## Oryza sativa orfB H(+)-transporting two-sector ATPase [Q8HCQ9]

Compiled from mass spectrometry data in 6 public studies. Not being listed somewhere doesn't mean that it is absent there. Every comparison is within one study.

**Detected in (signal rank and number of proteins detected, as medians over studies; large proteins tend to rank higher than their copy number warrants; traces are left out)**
seed; no. 420 of 6000 (1 study)
leaf; no. 750 of 7500 (5 studies, 440 to 4200)
shoot (Oryza sativa with Rhizoctonia solani); no. 1000 of 4300 (1 study)
shoot; no. 1100 of 4300 (1 study)

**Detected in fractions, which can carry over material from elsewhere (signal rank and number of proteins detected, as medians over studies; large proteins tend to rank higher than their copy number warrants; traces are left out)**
shoot, extracellular vesicles (Oryza sativa with Rhizoctonia solani); no. 510 of 3300 (1 study)
shoot, extracellular vesicles; no. 610 of 3900 (1 study)

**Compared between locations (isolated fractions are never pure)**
Oryza sativa | seed vs leaf | 2.1× higher (n=3)